PADI4 – Protein-arginine deiminase type-4 in Homo sapiens

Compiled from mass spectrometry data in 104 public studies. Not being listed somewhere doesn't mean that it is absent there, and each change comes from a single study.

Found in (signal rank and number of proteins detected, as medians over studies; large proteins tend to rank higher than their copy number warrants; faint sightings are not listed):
blood neutrophils; no. 74 of 3500 (10 studies, middle half 60 to 96)
neutrophils; no. 77 of 3100 (4 studies, 59 to 110)
low-density neutrophils; no. 260 of 3200 (1 study)
leukocytes; no. 150 of 880 (1 study)
white blood cells; no. 230 of 2100 (2 studies, 95 to 360)
gingival crevicular fluid (Homo sapiens with microbial community); no. 250 of 2500 (1 study)
NB4 cells; no. 500 of 3800 (1 study)
saliva (microbial community with Homo sapiens); no. 300 of 1100 (1 study)
vertebra bone marrow; no. 680 of 5400 (1 study)
blood serum; no. 340 of 1300 (1 study)
uterine fluid; no. 460 of 2400 (1 study)
monocytes; no. 530 of 2900 (4 studies, 360 to 910)
pelvis bone marrow; no. 790 of 5500 (1 study)
drain fluid; no. 430 of 1500 (1 study)
pelvis; no. 840 of 5400 (1 study)
kidney stone; no. 230 of 400 (1 study)
wound fluid; no. 320 of 750 (1 study)
monocytes (Homo sapiens with Zika virus); no. 620 of 2800 (1 study)
saliva; no. 330 of 770 (3 studies, 280 to 510)
peripheral blood AML blasts; no. 900 of 5500 (1 study)
surgical drain fluid; no. 510 of 1700 (1 study)
gingival crevicular fluid; no. 380 of 880 (1 study)
dental plaque (microbial community with Homo sapiens); no. 680 of 2500 (1 study)
sputum; no. 520 of 1400 (4 studies, 320 to 1100)
peripheral blood mononuclear cells; no. 1100 of 6100 (4 studies, 360 to 1700)
vertebra; no. 1100 of 5700 (1 study)
SKM-1 cells; no. 1200 of 6000 (1 study)
blood; no. 910 of 3400 (1 study)
peripheral blood leukemia cells; no. 1200 of 5600 (2 studies, 970 to 1500)
urine; no. 830 of 2100 (2 studies)
lung; no. 1800 of 8800 (3 studies, 1600 to 3700)
skull bone marrow; no. 1300 of 4300 (1 study)
intervertebral disc (Homo sapiens with Mycobacterium tuberculosis); no. 760 of 1400 (1 study)
skull; no. 1600 of 5100 (1 study)
thrombus; no. 940 of 1800 (2 studies, 320 to 1600)
nasal secretions; no. 850 of 1400 (1 study)
ocular surface; no. 950 of 1600 (1 study)
bronchoalveolar lavage fluid; no. 1700 of 4600 (1 study)
head and neck squamous cell carcinoma tumor; no. 2400 of 9200 (1 study)
spleen; no. 1400 of 3200 (1 study)
liver metastasis; no. 2200 of 7000 (1 study)
colorectal tumor; no. 1900 of 4000 (5 studies, 1500 to 3700)
AML blasts; no. 2300 of 5800 (2 studies, 1700 to 2800)
acute myeloid leukemia cells; no. 2000 of 4300 (1 study)
intermediate monocytes; no. 2000 of 4100 (1 study)
melanoma; no. 3000 of 7300 (1 study)
skin; no. 2000 of 3400 (1 study)
metastatic pancreatic ductal adenocarcinoma tumor; no. 3200 of 7000 (1 study)
pancreatic tumor; no. 3600 of 8200 (2 studies, 3500 to 3600)
rectal cancer; no. 2500 of 4000 (1 study)
LM2 cells; no. 3400 of 7100 (1 study)
colon; no. 3100 of 5800 (2 studies, 2100 to 4000)
carotid atherosclerotic plaque; no. 2700 of 4400 (1 study)
craniopharyngioma; no. 3000 of 5300 (1 study)
thoracic aorta; no. 3600 of 6800 (1 study)
urinary bladder; no. 2900 of 4600 (1 study)
oral squamous cell carcinoma; no. 3100 of 4600 (1 study)
pleura; no. 3400 of 5500 (1 study)
tumor; no. 3600 of 6200 (1 study)
lung tumor; no. 3600 of 5900 (2 studies, 3000 to 4100)
pancreatic stroma; no. 3500 of 5300 (1 study)
CD34+ hematopoietic stem/progenitor cells; no. 4100 of 7000 (1 study)
exocrine pancreas parenchyma; no. 4100 of 5900 (1 study)
leukemic stem/progenitor cells; no. 5000 of 7800 (1 study)
mobilized peripheral blood CD34+ cells; no. 5700 of 8300 (1 study)

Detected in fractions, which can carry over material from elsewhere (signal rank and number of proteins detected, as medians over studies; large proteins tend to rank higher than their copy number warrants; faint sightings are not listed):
neutrophils, cytosol; no. 180 of 1500 (1 study)
neutrophils, neutrophil extracellular traps; no. 94 of 400 (2 studies, 38 to 150)
wound fluid, peptide fraction (<30 kDa filtrate); no. 150 of 840 (1 study)
saliva, extracellular vesicles; no. 240 of 1100 (1 study)
blood plasma, depleted of abundant proteins; no. 600 of 2200 (1 study)

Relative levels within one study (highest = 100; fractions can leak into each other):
Kupffer cells 100
SKM-1 cells 100, ME-1 cells 9, KG-1 cells 1, EOL-1 cells 1, down to MM6 cells 1
stromal vascular fraction 100, white adipose tissue 9, adipocytes 4

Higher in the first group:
colon tumour vs non-tumour mucosa [extracellular vesicles isolated from the interstitium of human colon tissue]: 3.8-fold (n=10)
neoplastic parenchyma vs histologically healthy acinar parenchyma [microdissected parenchymal regions of pancreas from pancreatic ductal adenocarcinoma patients]: 2.2-fold (n=9)
skin incision vs contralateral non-incised skin [skin biopsies of human volunteers]: 4.7-fold (n=21)
2 days after wounding vs 1 day after wounding [full-thickness skin biopsies from leg wounds of healthy older adults]: 6.1-fold (n=14)
7 days after wounding vs 1 day after wounding [full-thickness skin biopsies from leg wounds of healthy older adults]: 3-fold (n=14)
periprosthetic joint infection vs non-infectious arthroplasty failure [sonicate fluid from arthroplasty components removed at revision surgery from people]: 17-fold (n=24)
primary ciliary dyskinesia vs cystic fibrosis before therapy [sputum of adults and adolescents]: 1.9-fold (n=29)
stage T2-T3 grade 3 vs stage Ta grade 1 tumours [urothelial bladder cancer tissue from patients]: 13-fold (n=6)
reconditioning with whole blood vs decellularized [tissue-engineered human veins]: 3.5-fold (n=15)

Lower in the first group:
M2 macrophages vs monocytes [monocyte-derived myeloid cells from healthy human blood donors vs monocytes from healthy human blood donors]: 260-fold (n=3)

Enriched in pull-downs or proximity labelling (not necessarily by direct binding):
nanoparticle set A enrichment vs no nanoparticles [human cerebrospinal fluid peptides in the flow-through of mixed-mode anion exchange glycopeptide enrichment]: 18-fold (n=2)
nanoparticle set B enrichment vs no nanoparticles [human cerebrospinal fluid peptides in the flow-through of mixed-mode anion exchange glycopeptide enrichment]: 6.2-fold (n=2)

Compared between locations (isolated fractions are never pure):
primary adipocytes vs stromal vascular fraction [Homo sapiens]: 20-fold lower (n=7)
low-density vs normal-density neutrophils, both from G-CSF-treated donors [Homo sapiens]: 2.8-fold lower (n=6)
low-density vs normal-density neutrophils, both after surgery [Homo sapiens]: 2.5-fold lower (n=4)
skull vs pelvis [Homo sapiens]: 2-fold lower (n=15)
whole adipose tissue vs stromal vascular fraction [Homo sapiens]: 8.8-fold lower (n=7)